# yoaC – Uncharacterized protein YoaC in Escherichia coli

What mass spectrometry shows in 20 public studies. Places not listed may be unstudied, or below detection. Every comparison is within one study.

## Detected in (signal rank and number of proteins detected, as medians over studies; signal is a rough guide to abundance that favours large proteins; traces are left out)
  biofilm: no. 770 of 2100 (2 studies, 400 to 1100)
  cultured cells: no. 1300 of 2300 (14 studies, middle half 980 to 1500)

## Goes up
  Escherichia coli ATCC 25922 grown to early stationary phase in Mueller-Hinton broth | nitroxoline-resistant mutant M1 vs wild type | 1.6-fold (n=4)
  Escherichia coli ATCC 25922 grown to early stationary phase in Mueller-Hinton broth | nitroxoline-resistant mutant M7 vs wild type | 2-fold (n=4)

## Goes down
  Escherichia coli MG1655 cells grown in LB | dnaKJ and lon deletion vs wild type | 1.6-fold (n=2)
  Escherichia coli K-12 cells | editing-deficient IleRS vs wild-type IleRS, both with clpB deletion and valine added | 2.5-fold (n=4)
  Escherichia coli K-12 cells | editing-deficient IleRS vs wild-type IleRS, both with clpB deletion and norvaline added | 1.5-fold (n=4)
  Escherichia coli K-12 cells | valine added vs no addition, editing-deficient IleRS with clpB deletion | 2.6-fold (n=4)
  Escherichia coli K-12 cells | norvaline added vs no addition, editing-deficient IleRS with clpB deletion | 1.8-fold (n=4)
  Escherichia coli K-12 MG1655 cultures | lon E240K suppressor vs rnpA49 parent, both at 30 C | 2.1-fold (n=2)
  Escherichia coli ATCC 25922 cells grown in LB to early stationary phase | corramycin (0.125x MIC) vs DMSO | 1.6-fold (n=4)
  Escherichia coli BLR(DE3) cells grown in Luria Bertani broth | stationary phase (22 h) vs exponential phase (3 h) | 4.5-fold (n=5)
  Escherichia coli BW25113 cells grown in Mueller Hinton broth, stationary phase | tolC ybjP double deletion vs wild type, stationary phase | 1.7-fold (n=3)
  Escherichia coli K-12 MG1655 cells in late stationary phase LB culture | tsp deletion vs wild type | 1.5-fold (n=3)